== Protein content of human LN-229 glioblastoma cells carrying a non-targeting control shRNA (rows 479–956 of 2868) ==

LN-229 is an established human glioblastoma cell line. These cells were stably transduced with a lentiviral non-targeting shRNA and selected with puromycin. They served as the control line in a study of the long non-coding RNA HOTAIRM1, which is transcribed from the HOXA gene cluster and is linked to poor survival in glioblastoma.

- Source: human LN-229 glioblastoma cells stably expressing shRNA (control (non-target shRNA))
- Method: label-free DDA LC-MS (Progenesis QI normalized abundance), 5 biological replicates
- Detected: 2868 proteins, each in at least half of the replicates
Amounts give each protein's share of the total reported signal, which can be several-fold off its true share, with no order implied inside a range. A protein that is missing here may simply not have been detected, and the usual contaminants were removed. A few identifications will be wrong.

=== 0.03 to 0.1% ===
- Alpha-aminoadipic semialdehyde dehydrogenase (ALDH7A1)
- Annexin A6 (ANXA6)
- Atlastin-3 (ATL3)
- Cell cycle and apoptosis regulator protein 2 (CCAR2)
- Cell surface hyaluronidase CEMIP2 (CEMIP2/PKHD1L1)
- Chloride intracellular channel protein 4 (CLIC4)
- 2',3'-cyclic-nucleotide 3'-phosphodiesterase (CNP)
- Coatomer subunit gamma-1 (COPG1)
- Cathepsin D (CTSD)
- ATP-dependent RNA helicase DDX19A (DDX19A)
- Nucleolar RNA helicase 2 (DDX21)
- Dynamin-1-like protein (DNM1L)
- Eukaryotic translation initiation factor 3 subunit H (EIF3H)
- Eukaryotic translation initiation factor 3 subunit K (EIF3K)
- Eukaryotic translation initiation factor 4B (EIF4B)
- ELAV-like protein 1 (ELAVL1)
- Electron transfer flavoprotein subunit beta (ETFB)
- Ezrin (EZR)
- rRNA 2'-O-methyltransferase fibrillarin (FBL)
- Flap endonuclease 1 (FEN1)
- Lactoylglutathione lyase (GLO1)
- Histone H2A.Z (H2AZ1)
- Histone H3.2 (H3C15)
- Leukotriene A-4 hydrolase (LTA4H)
- Protein mago nashi homolog (MAGOH)
- Methionine--tRNA ligase, cytoplasmic (MARS1)
- Ubiquitin thioesterase OTUB1 (OTUB1)
- 26S proteasome non-ATPase regulatory subunit 14 (PSMD14)
- Large ribosomal subunit protein eL21 (RPL21)
- Large ribosomal subunit protein eL34 (RPL34)
- Large ribosomal subunit protein eL38 (RPL38)
- Large ribosomal subunit protein eL6 (RPL6)
- Small ribosomal subunit protein eS26 (RPS26)
- Structural maintenance of chromosomes protein 2 (SMC2)
- Small nuclear ribonucleoprotein Sm D1 (SNRPD1)
- Small nuclear ribonucleoprotein Sm D3 (SNRPD3)
- Serine/arginine-rich splicing factor 7 (SRSF7)
- Lamina-associated polypeptide 2, isoform alpha (TMPO)
- Zyxin (ZYX)

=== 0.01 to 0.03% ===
- ATP-binding cassette sub-family F member 2 (ABCF2)
- Medium-chain specific acyl-CoA dehydrogenase, mitochondrial (ACADM)
- Apoptotic chromatin condensation inducer in the nucleus (ACIN1)
- Cytoplasmic aconitate hydratase (ACO1)
- Aconitate hydratase, mitochondrial (ACO2)
- Cytosolic acyl coenzyme A thioester hydrolase (ACOT7)
- Low molecular weight phosphotyrosine protein phosphatase (ACP1)
- Long-chain-fatty-acid--CoA ligase 1 (ACSL1)
- Actin-like protein 6A (ACTL6A)
- Adenosine kinase (ADK)
- Proteasomal ubiquitin receptor ADRM1 (ADRM1)
- Adenylosuccinate lyase (ADSL)
- Adenylosuccinate synthetase isozyme 2 (ADSS2)
- Acylglycerol kinase, mitochondrial (AGK)
- S-adenosylhomocysteine hydrolase-like protein 1 (AHCYL1)
- Activator of 90 kDa heat shock protein ATPase homolog 1 (AHSA1)
- Aminoacyl tRNA synthase complex-interacting multifunctional protein 1 (AIMP1)
- Aminoacyl tRNA synthase complex-interacting multifunctional protein 2 (AIMP2)
- AH receptor-interacting protein (AIP)
- Adenylate kinase 2, mitochondrial (AK2)
- A-kinase anchor protein 12 (AKAP12)
- Delta-1-pyrroline-5-carboxylate synthase (ALDH18A1)
- THO complex subunit 4 (ALYREF)
- Acidic leucine-rich nuclear phosphoprotein 32 family member E (ANP32E)
- Annexin A11 (ANXA11)
- Annexin A7 (ANXA7)
- AP-1 complex subunit beta-1 (AP1B1)
- AP-2 complex subunit beta (AP2B1)
- Acylamino-acid-releasing enzyme (APEH)
- Apoptosis inhibitor 5 (API5)
- Adenine phosphoribosyltransferase (APRT)
- Coatomer subunit delta (ARCN1)
- ADP-ribosylation factor 1 (ARF1/ARF3)
- ADP-ribosylation factor 4 (ARF4)
- Rho guanine nucleotide exchange factor 1 (ARHGEF1)
- Actin-related protein 2/3 complex subunit 1B (ARPC1B)
- Actin-related protein 2/3 complex subunit 5 (ARPC5)
- ATPase family AAA domain-containing protein 3A (ATAD3A)
- Sodium/potassium-transporting ATPase subunit beta-3 (ATP1B3)
- ATP synthase F(1) complex subunit gamma, mitochondrial (ATP5F1C)
- ATP synthase peripheral stalk subunit OSCP, mitochondrial (ATP5PO)
- V-type proton ATPase catalytic subunit A (ATP6V1A)
- V-type proton ATPase subunit B, brain isoform (ATP6V1B2)
- Ataxin-10 (ATXN10)
- B-cell receptor-associated protein 31 (BCAP31)
- Bcl-2-associated transcription factor 1 (BCLAF1)
- Biliverdin reductase A (BLVRA)
- Ribosome biogenesis protein BOP1 (BOP1)
- Basigin (BSG)
- Mitotic checkpoint protein BUB3 (BUB3)
- eIF5-mimic protein 1 (BZW2)
- Caldesmon (CALD1)
- Calmodulin (CALM1)
- Calpain-1 catalytic subunit (CAPN1)
- Calpain small subunit 1 (CAPNS1)
- Calcyphosin (CAPS)
- F-actin-capping protein subunit alpha-2 (CAPZA2)
- Cysteine--tRNA ligase, cytoplasmic (CARS1)
- Catalase (CAT)
- CD59 glycoprotein (CD59)
- Hsp90 co-chaperone Cdc37 (CDC37)
- Cell division control protein 42 homolog (CDC42)
- Cell division cycle 5-like protein (CDC5L)
- Cyclin-dependent kinase 1 (CDK1)
- Ceramide synthase 2 (CERS2)
- Chromodomain-helicase-DNA-binding protein 4 (CHD4/CHD5)
- CLIP-associating protein 1 (CLASP1)
- UMP-CMP kinase (CMPK1)
- Cytosolic non-specific dipeptidase (CNDP2)
- Protein canopy homolog 2 (CNPY2)
- Catechol O-methyltransferase (COMT)
- Coatomer subunit epsilon (COPE)
- COP9 signalosome complex subunit 4 (COPS4)
- Coronin-1B (CORO1B)
- Cytochrome c oxidase subunit 4 isoform 1, mitochondrial (COX4I1)
- Copine-3 (CPNE3)
- Cleavage and polyadenylation specificity factor subunit 6 (CPSF6)
- Carnitine O-palmitoyltransferase 1, liver isoform (CPT1A)
- Cartilage-associated protein (CRTAP)
- Quinone oxidoreductase (CRYZ)
- Casein kinase II subunit alpha (CSNK2A1)
- Casein kinase II subunit beta (CSNK2B)
- Cysteine and glycine-rich protein 2 (CSRP2)
- Catenin beta-1 (CTNNB1/JUP)
- Catenin delta-1 (CTNND1)
- Src substrate cortactin (CTTN)
- NADH-cytochrome b5 reductase 2 (CYB5R2)
- Cytochrome c1, heme protein, mitochondrial (CYC1)
- Cytochrome c (CYCS)
- Cytoplasmic FMR1-interacting protein 1 (CYFIP1)
- Aspartate--tRNA ligase, mitochondrial (DARS2)
- DAZ-associated protein 1 (DAZAP1)
- ATP-dependent RNA helicase DDX18 (DDX18)
- Probable ATP-dependent RNA helicase DDX23 (DDX23)
- Probable ATP-dependent RNA helicase DDX27 (DDX27)
- ATP-dependent RNA helicase DDX39A (DDX39A)
- Spliceosome RNA helicase DDX39B (DDX39B)
- ATP-dependent RNA helicase DDX42 (DDX42)
- Probable ATP-dependent RNA helicase DDX6 (DDX6)
- ATP-dependent RNA helicase DHX30 (DHX30)
- Dihydrolipoyl dehydrogenase, mitochondrial (DLD)
- Dihydrolipoyllysine-residue succinyltransferase component of 2-oxoglutarate dehydrogenase complex, mitochondrial (DLST)
- DnaJ homolog subfamily A member 2 (DNAJA2)
- DnaJ homolog subfamily B member 1 (DNAJB1)
- DnaJ homolog subfamily B member 11 (DNAJB11)
- DnaJ homolog subfamily C member 8 (DNAJC8)
- Dolichol-phosphate mannosyltransferase subunit 1 (DPM1)
- Dipeptidyl peptidase 3 (DPP3)
- Dihydropyrimidinase-related protein 3 (DPYSL3)
- Thymidylate kinase (DTYMK)
- Cytoplasmic dynein 1 intermediate chain 2 (DYNC1I2)
- Cytoplasmic dynein 1 light intermediate chain 1 (DYNC1LI1)
- Dynein light chain 1, cytoplasmic (DYNLL1/DYNLL2)
- Delta(3,5)-Delta(2,4)-dienoyl-CoA isomerase, mitochondrial (ECH1)
- Enoyl-CoA hydratase, mitochondrial (ECHS1)
- Proteasome adapter and scaffold protein ECM29 (ECPAS)
- EH domain-containing protein 1 (EHD1)
- EH domain-containing protein 4 (EHD4)
- Eukaryotic translation initiation factor 2A (EIF2A)
- Translation initiation factor eIF2B subunit alpha (EIF2B1)
- Eukaryotic translation initiation factor 3 subunit G (EIF3G)
- Eukaryotic translation initiation factor 3 subunit J (EIF3J)
- Eukaryotic translation initiation factor 3 subunit M (EIF3M)
- Eukaryotic translation initiation factor 4E (EIF4E)
- Eukaryotic translation initiation factor 4H (EIF4H)
- Eukaryotic translation initiation factor 5B (EIF5B)
- Elongin-C (ELOC)
- ER membrane protein complex subunit 1 (EMC1)
- Ribosomal RNA small subunit methyltransferase NEP1 (EMG1)
- Band 4.1-like protein 2 (EPB41L2)
- Epoxide hydrolase 1 (EPHX1)
- Endoplasmic reticulum aminopeptidase 1 (ERAP1)
- ERO1-like protein alpha (ERO1A/ERO1B)
- Endoplasmic reticulum resident protein 44 (ERP44)
- S-formylglutathione hydrolase (ESD)
- RNA-binding protein EWS (EWSR1)
- Exosome complex component 10 (EXOSC10)
- Ubiquitin-like FUBI-ribosomal protein eS30 fusion protein (FAU)
- Farnesyl pyrophosphate synthase (FDPS)
- Fermitin family homolog 2 (FERMT2)
- Fumarate hydratase, mitochondrial (FH)
- Peptidyl-prolyl cis-trans isomerase FKBP10 (FKBP10)
- Peptidyl-prolyl cis-trans isomerase FKBP1A (FKBP1A)
- Peptidyl-prolyl cis-trans isomerase FKBP2 (FKBP2)
- RNA-binding protein FXR1 (FXR1)
- Polypeptide N-acetylgalactosaminyltransferase 2 (GALNT2)
- Rab GDP dissociation inhibitor alpha (GDI1)
- Elongation factor G, mitochondrial (GFM1)
- Glutamine--fructose-6-phosphate aminotransferase [isomerizing] 1 (GFPT1/GFPT2)
- Gamma-glutamyl hydrolase (GGH)
- Glutaredoxin-3 (GLRX3)
- Glutaminase kidney isoform, mitochondrial (GLS)
- Glutamate dehydrogenase 1, mitochondrial (GLUD1)
- GMP synthase [glutamine-hydrolyzing] (GMPS)
- Guanine nucleotide-binding protein G(i) subunit alpha-2 (GNAI2/GNAI1)
- Guanine nucleotide-binding protein G(s) subunit alpha isoforms short (GNAS)
- Guanine nucleotide-binding protein-like 3 (GNL3)
- Glucosamine-6-phosphate deaminase 1 (GNPDA1)
- Aspartate aminotransferase, cytoplasmic (GOT1)
- Glycerol-3-phosphate dehydrogenase, mitochondrial (GPD2)
- Glutamate-rich WD repeat-containing protein 1 (GRWD1)
- Eukaryotic peptide chain release factor GTP-binding subunit ERF3A (GSPT1/GSPT2)
- Glutathione reductase, mitochondrial (GSR)
- Glutathione synthetase (GSS)
- Glutathione S-transferase omega-1 (GSTO1)
- General transcription factor II-I (GTF2I)
- Histone H1.2 (H1-2)
- Host cell factor 1 (HCFC1)
- Histone deacetylase 2 (HDAC2)
- HEAT repeat-containing protein 1 (HEATR1)
- Beta-hexosaminidase subunit beta (HEXB)
- Hexokinase-2 (HK2)
- HLA class II histocompatibility antigen, DP alpha 1 chain (HLA-DPA1)
- High mobility group protein HMG-I/HMG-Y (HMGA1)
- Heterogeneous nuclear ribonucleoprotein A/B (HNRNPAB)
- Heterogeneous nuclear ribonucleoprotein U-like protein 1 (HNRNPUL1)
- Hippocalcin-like protein 1 (HPCAL1)
- 3-hydroxyacyl-CoA dehydrogenase type-2 (HSD17B10)
- Heat shock 70 kDa protein 4L (HSPA4L)
- Isoleucine--tRNA ligase, mitochondrial (IARS2)
- Intercellular adhesion molecule 1 (ICAM1)
- Isocitrate dehydrogenase [NADP] cytoplasmic (IDH1)
- Isocitrate dehydrogenase [NAD] subunit alpha, mitochondrial (IDH3A)
- Insulin-like growth factor 2 mRNA-binding protein 2 (IGF2BP2)
- Cation-independent mannose-6-phosphate receptor (IGF2R)
- Importin-4 (IPO4)
- Importin-7 (IPO7)
- Importin-9 (IPO9)
- Integrin alpha-3 (ITGA3)
- Integrin alpha-6 (ITGA6)
- Integrin alpha-V (ITGAV)
- Kinesin-1 heavy chain (KIF5B)
- Importin subunit alpha-7 (KPNA6)
- Kinectin (KTN1)
- LIM domain and actin-binding protein 1 (LIMA1)
- Protein lin-7 homolog C (LIN7C)
- Protein ERGIC-53 (LMAN1)
- Lon protease homolog, mitochondrial (LONP1)
- Leucine-rich repeat-containing protein 47 (LRRC47)
- Putative RNA-binding protein Luc7-like 2 (LUC7L2)
- Mitotic spindle assembly checkpoint protein MAD1 (MAD1L1)
- Melanoma-associated antigen 10 (MAGEA10/MAGEC1)
- Melanoma-associated antigen D2 (MAGED2)
- Mesencephalic astrocyte-derived neurotrophic factor (MANF)
- Mitogen-activated protein kinase 1 (MAPK1/MAPK3)
- Cell surface glycoprotein MUC18 (MCAM)
- Mini-chromosome maintenance complex-binding protein (MCMBP)
- NAD-dependent malic enzyme, mitochondrial (ME2)
- Methionine aminopeptidase 2 (METAP2)
- Malectin (MLEC)
- Mannosyl-oligosaccharide glucosidase (MOGS)
- mRNA turnover protein 4 homolog (MRTO4)
- DNA mismatch repair protein Msh2 (MSH2)
- Cytochrome c oxidase subunit 2 (MT-CO2)
- Metastasis-associated protein MTA2 (MTA2)
- Mitochondrial carrier homolog 2 (MTCH2)
- Monofunctional C1-tetrahydrofolate synthase, mitochondrial (MTHFD1L)
- Myotrophin (MTPN)
- Exosome RNA helicase MTR4 (MTREX)
- Myb-binding protein 1A (MYBBP1A)
- MYG1 exonuclease (MYG1)
- Myosin-10 (MYH10)
- N-alpha-acetyltransferase 15, NatA auxiliary subunit (NAA15)
- Nucleosome assembly protein 1-like 4 (NAP1L4)
- Alpha-soluble NSF attachment protein (NAPA)
- Condensin complex subunit 1 (NCAPD2)
- Condensin complex subunit 3 (NCAPG)
- Neutral cholesterol ester hydrolase 1 (NCEH1)
- NADH dehydrogenase [ubiquinone] iron-sulfur protein 3, mitochondrial (NDUFS3)
- NADH dehydrogenase [ubiquinone] flavoprotein 1, mitochondrial (NDUFV1)
- Protein Niban 1 (NIBAN1)
- Protein Niban 2 (NIBAN2)
- Nucleolar and coiled-body phosphoprotein 1 (NOLC1)
- BOS complex subunit NOMO3 (NOMO3)
- Nucleolar protein 56 (NOP56)
- Nucleolar protein 58 (NOP58)
- Nuclear protein localization protein 4 homolog (NPLOC4)
- Vesicle-fusing ATPase (NSF)
- RNA cytosine C(5)-methyltransferase NSUN2 (NSUN2)
- 5'-nucleotidase (NT5E)
- Cleavage and polyadenylation specificity factor subunit 5 (NUDT21)
- ADP-sugar pyrophosphatase (NUDT5)
- Nuclear pore complex protein Nup155 (NUP155)
- Nucleoporin NUP188 (NUP188)
- Nuclear pore complex protein Nup205 (NUP205)
- Nuclear pore complex protein Nup93 (NUP93)
- Nuclear pore complex protein Nup98-Nup96 (NUP98)
- Ornithine aminotransferase, mitochondrial (OAT)
- 2-oxoglutarate dehydrogenase complex component E1 (OGDH)
- Prolyl 4-hydroxylase subunit alpha-1 (P4HA1)
- Protein kinase C and casein kinase substrate in neurons protein 2 (PACSIN2)
- Platelet-activating factor acetylhydrolase IB subunit beta (PAFAH1B1)
- Serine/threonine-protein kinase PAK 2 (PAK2)
- Pyruvate carboxylase, mitochondrial (PC)
- Programmed cell death protein 6 (PDCD6)
- PDZ and LIM domain protein 4 (PDLIM4)
- Pescadillo homolog (PES1)
- Phosphoribosylformylglycinamidine synthase (PFAS)
- ATP-dependent 6-phosphofructokinase, muscle type (PFKM)
- 6-phosphogluconolactonase (PGLS)
- Phosphoglucomutase-1 (PGM1)
- Phosphatidylinositol transfer protein beta isoform (PITPNB)
- Perilipin-3 (PLIN3)
- Multifunctional procollagen lysine hydroxylase and glycosyltransferase LH3 (PLOD3)
- Polyribonucleotide nucleotidyltransferase 1, mitochondrial (PNPT1)
- Podocalyxin (PODXL)
- GDP-fucose protein O-fucosyltransferase 1 (POFUT1)
- DNA-directed RNA polymerase II subunit RPB2 (POLR2B)
- NADPH--cytochrome P450 reductase (POR)
- Peptidyl-prolyl cis-trans isomerase F, mitochondrial (PPIF)
- Serine/threonine-protein phosphatase PP1-beta catalytic subunit (PPP1CB)
- Palmitoyl-protein thioesterase 1 (PPT1)
- Thioredoxin-dependent peroxide reductase, mitochondrial (PRDX3)
- Peroxiredoxin-4 (PRDX4)
- Prolyl endopeptidase (PREP)
- cAMP-dependent protein kinase type I-alpha regulatory subunit (PRKAR1A)
- Protein arginine N-methyltransferase 5 (PRMT5)
- Pre-mRNA-processing factor 6 (PRPF6)
- Proteasome subunit alpha type-2 (PSMA2)
- Proteasome subunit alpha type-3 (PSMA3)
- Proteasome subunit beta type-2 (PSMB2)
- Proteasome subunit beta type-3 (PSMB3)
- Proteasome subunit beta type-4 (PSMB4)
- Proteasome subunit beta type-6 (PSMB6)
- Proteasome subunit beta type-7 (PSMB7)
- 26S proteasome non-ATPase regulatory subunit 4 (PSMD4)
- 26S proteasome non-ATPase regulatory subunit 7 (PSMD7)
- 26S proteasome non-ATPase regulatory subunit 8 (PSMD8)
- Proteasome activator complex subunit 2 (PSME2)
- Paraspeckle component 1 (PSPC1)
- Tyrosine-protein phosphatase non-receptor type 1 (PTPN1)
- Ras-related protein Rab-10 (RAB10)
- Ras-related protein Rab-13 (RAB13)
- Ras-related protein Rab-1B (RAB1B)
- Ras-related protein Rab-21 (RAB21)
- Ras-related protein Rab-2A (RAB2A/RAB2B)
- Rab3 GTPase-activating protein catalytic subunit (RAB3GAP1)
- Ras-related protein Rab-5C (RAB5C)
- Ras-related protein Rab-6A (RAB6A)
- Double-strand-break repair protein rad21 homolog (RAD21)
- Ran-specific GTPase-activating protein (RANBP1)
- E3 SUMO-protein ligase RanBP2 (RANBP2)
- RNA-binding protein 12 (RBM12)
- RNA-binding protein 25 (RBM25)
- RNA-binding protein 3 (RBM3)
- RNA-binding protein 39 (RBM39)
- RNA-binding protein 4 (RBM4)
- RNA-binding protein 8A (RBM8A)
- Reticulocalbin-1 (RCN1)
- GTP-binding protein Rheb (RHEB)
- Transforming protein RhoA (RHOA/RHOB)
- Replication protein A 70 kDa DNA-binding subunit (RPA1)
- Large ribosomal subunit protein uL16 (RPL10)
- Large ribosomal subunit protein eL14 (RPL14)
- Large ribosomal subunit protein eL24 (RPL24)
- Large ribosomal subunit protein eL28 (RPL28)
- Large ribosomal subunit protein eL31 (RPL31)
- Large ribosomal subunit protein eL32 (RPL32)
- Large ribosomal subunit protein eL36 (RPL36)
- Large ribosomal subunit protein eL43 (RPL37A)
- Large ribosomal subunit protein P1 (RPLP1)
- Large ribosomal subunit protein P2 (RPLP2)
- Small ribosomal subunit protein uS10 (RPS20)
- Small ribosomal subunit protein eS21 (RPS21)
- Small ribosomal subunit protein eS24 (RPS24)
- Ribonucleoside-diphosphate reductase large subunit (RRM1)
- Ribonucleoside-diphosphate reductase subunit M2 (RRM2)
- Ribosomal L1 domain-containing protein 1 (RSL1D1)
- RNA transcription, translation and transport factor protein (RTRAF)
- Protein S100-A6 (S100A6)
- SUMO-activating enzyme subunit 1 (SAE1)
- Scaffold attachment factor B1 (SAFB)
- Sorting and assembly machinery component 50 homolog (SAMM50)
- Serine--tRNA ligase, cytoplasmic (SARS1)
- Secretory carrier-associated membrane protein 3 (SCAMP3)
- Secernin-1 (SCRN1)
- Succinate dehydrogenase [ubiquinone] flavoprotein subunit, mitochondrial (SDHA)
- Protein SEC13 homolog (SEC13)
- Protein transport protein Sec23B (SEC23B)
- Protein transport protein Sec24C (SEC24C)
- Protein transport protein Sec31A (SEC31A)
- Septin-11 (SEPTIN11/SEPTIN6)
- Septin-7 (SEPTIN7)
- SERPINE1 mRNA-binding protein 1 (SERBP1)
- Splicing factor 1 (SF1)
- Splicing factor 3B subunit 4 (SF3B4)
- Sideroflexin-1 (SFXN1)
- SH3 domain-binding glutamic acid-rich-like protein 3 (SH3BGRL3)
- Neutral amino acid transporter A (SLC1A4)
- Neutral amino acid transporter B(0) (SLC1A5)
- Mitochondrial dicarboxylate carrier (SLC25A10)
- Mitochondrial 2-oxoglutarate/malate carrier protein (SLC25A11)
- Electrogenic aspartate/glutamate antiporter SLC25A13, mitochondrial (SLC25A13)
- ADP/ATP translocase 3 (SLC25A6)
- Solute carrier family 2, facilitated glucose transporter member 1 (SLC2A1)
- Large neutral amino acids transporter small subunit 1 (SLC7A5)
- Structural maintenance of chromosomes protein 1A (SMC1A)
- Structural maintenance of chromosomes protein 3 (SMC3)
- Structural maintenance of chromosomes protein 4 (SMC4)
- Survival motor neuron protein (SMN1)
- Spermine synthase (SMS)
- WD40 repeat-containing protein SMU1 (SMU1)
- U1 small nuclear ribonucleoprotein 70 kDa (SNRNP70)
- U1 small nuclear ribonucleoprotein A (SNRPA)
- U2 small nuclear ribonucleoprotein A' (SNRPA1)
- Small nuclear ribonucleoprotein E (SNRPE)
- NHP2-like protein 1 (SNU13)
- Sorting nexin-2 (SNX2)
- Superoxide dismutase [Cu-Zn] (SOD1)
- Sorcin (SRI)
- Spermidine synthase (SRM)
- Signal recognition particle subunit SRP54 (SRP54)
- Signal recognition particle subunit SRP72 (SRP72)
- Signal recognition particle 9 kDa protein (SRP9)
- Signal recognition particle receptor subunit beta (SRPRB)
- Serine/arginine repetitive matrix protein 2 (SRRM2)
- Serrate RNA effector molecule homolog (SRRT)
- Serine/arginine-rich splicing factor 2 (SRSF2)
- Serine/arginine-rich splicing factor 9 (SRSF9)
- Translocon-associated protein subunit delta (SSR4)
- Double-stranded RNA-binding protein Staufen homolog 1 (STAU1)
- Stathmin (STMN1)
- Stomatin-like protein 2, mitochondrial (STOML2)
- Dolichyl-diphosphooligosaccharide--protein glycosyltransferase subunit STT3A (STT3A)
- E3 ubiquitin-protein ligase CHIP (STUB1)
- Succinate--CoA ligase [GDP-forming] subunit beta, mitochondrial (SUCLG2)
- Protein SGT1 homolog (SUGT1)
- Synemin (SYNM)
- Synaptophysin-like protein 1 (SYPL1)
- TAR DNA-binding protein 43 (TARDBP)
- Transcription elongation factor A protein 1 (TCEA1)
- Protein-glutamine gamma-glutamyltransferase 2 (TGM2)
- Thimet oligopeptidase (THOP1)
- Thyroid hormone receptor-associated protein 3 (THRAP3)
- Transmembrane 9 superfamily member 2 (TM9SF2)
- Transmembrane 9 superfamily member 4 (TM9SF4)
- Transmembrane emp24 domain-containing protein 10 (TMED10)
- Transmembrane emp24 domain-containing protein 7 (TMED7)
- Transmembrane protein 43 (TMEM43)
- Thioredoxin-related transmembrane protein 1 (TMX1)
- Transportin-3 (TNPO3)
- Tensin-3 (TNS3)
- Mitochondrial import receptor subunit TOM40 homolog (TOMM40)
- Mitochondrial import receptor subunit TOM70 (TOMM70)
- Torsin-1A-interacting protein 1 (TOR1AIP1)
- Tumor protein D54 (TPD52L2)
- Tropomyosin alpha-3 chain (TPM3)
- Tripeptidyl-peptidase 1 (TPP1)
- Transformer-2 protein homolog beta (TRA2B)
- E3 ubiquitin/ISG15 ligase TRIM25 (TRIM25)
- Pachytene checkpoint protein 2 homolog (TRIP13)
- Translin (TSN)
- Tubulin--tyrosine ligase-like protein 12 (TTLL12)
- Tubulin beta-6 chain (TUBB6)
- Twinfilin-2 (TWF2)
- Alpha-taxilin (TXLNA)
- Thioredoxin domain-containing protein 17 (TXNDC17)
- Splicing factor U2AF 35 kDa subunit (U2AF1/U2AF1L4)
- U2 snRNP-associated SURP motif-containing protein (U2SURP)
- UDP-N-acetylhexosamine pyrophosphorylase (UAP1)
- SUMO-activating enzyme subunit 2 (UBA2)
- Ubiquitin-conjugating enzyme E2 D3 (UBE2D3/UBE2D1)
- Ubiquitin-conjugating enzyme E2 K (UBE2K)
- NEDD8-conjugating enzyme Ubc12 (UBE2M)
- E3 ubiquitin-protein ligase UBR4 (UBR4)
- Ubiquitin carboxyl-terminal hydrolase isozyme L1 (UCHL1)
- Ubiquitin recognition factor in ER-associated degradation protein 1 (UFD1)
- UDP-glucose 6-dehydrogenase (UGDH)
- E3 ubiquitin-protein ligase UHRF1 (UHRF1)
- Ubiquitin carboxyl-terminal hydrolase 5 (USP5)
- Ubiquitin carboxyl-terminal hydrolase 7 (USP7)
- Vinculin (VCL)
- Vacuolar protein sorting-associated protein 35 (VPS35)
- Tryptophan--tRNA ligase, cytoplasmic (WARS1)
- Methylosome protein WDR77 (WDR77)
- Exportin-5 (XPO5)
- Synaptobrevin homolog YKT6 (YKT6)
- 14-3-3 protein eta (YWHAH)
- CAAX prenyl protease 1 homolog (ZMPSTE24)